## NDUFA13 NADH dehydrogenase [ubiquinone] 1 alpha subcomplex subunit 13 in Sus scrofa

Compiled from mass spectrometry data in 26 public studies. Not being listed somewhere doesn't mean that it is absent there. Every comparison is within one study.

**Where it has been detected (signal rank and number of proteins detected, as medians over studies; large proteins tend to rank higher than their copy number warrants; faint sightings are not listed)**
heart; rank 130 of 2400 (1 study)
right atrium; rank 310 of 5200 (1 study)
longissimus dorsi muscle; rank 310 of 5100 (1 study)
left atrium; rank 370 of 5200 (1 study)
heart left ventricle; rank 270 of 2400 (2 studies, 260 to 280)
right ventricle; rank 440 of 5000 (1 study)
heart; rank 250 of 1400 (1 study)
proximal colon; rank 410 of 3500 (1 study)
distal colon; rank 450 of 3200 (1 study)
cecum; rank 470 of 3500 (1 study)
skeletal muscle; rank 350 of 1900 (2 studies, 240 to 450)
liver; rank 610 of 5600 (1 study)
caudate nucleus; rank 610 of 5100 (1 study)
anterior pituitary cells; rank 700 of 6400 (1 study)
sperm; rank 360 of 1700 (1 study)
ileum; rank 540 of 3300 (1 study)
stomach fundus; rank 460 of 2400 (1 study)
stomach pylorus; rank 520 of 3000 (1 study)
sperm; rank 410 of 1800 (1 study)
left ventricle; rank 720 of 5000 (1 study)
duodenum; rank 800 of 3500 (1 study)
pancreatic ductal organoids; rank 1200 of 8300 (1 study)
pancreas; rank 1100 of 6500 (2 studies, 1100 to 1200)
cerebral cortex; rank 960 of 4600 (1 study)
lung; rank 1200 of 6100 (1 study)
endometrium; rank 1200 of 5100 (1 study)
vocal fold; rank 710 of 1600 (1 study)
jejunum; rank 1100 of 3500 (1 study)
kidney; rank 1100 of 3300 (1 study)
granulosa cells; rank 1400 of 3700 (2 studies, 770 to 2100)
lung; rank 1800 of 4600 (1 study)
breast; rank 1300 of 2200 (1 study)
lung lower lobe; rank 2200 of 3200 (1 study)

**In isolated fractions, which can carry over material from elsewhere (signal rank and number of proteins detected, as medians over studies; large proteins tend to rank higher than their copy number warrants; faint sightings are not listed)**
gastric parietal cells, stimulation-associated vesicles; rank 420 of 2400 (1 study)
gastric parietal cells, tubulovesicles; rank 420 of 2400 (1 study)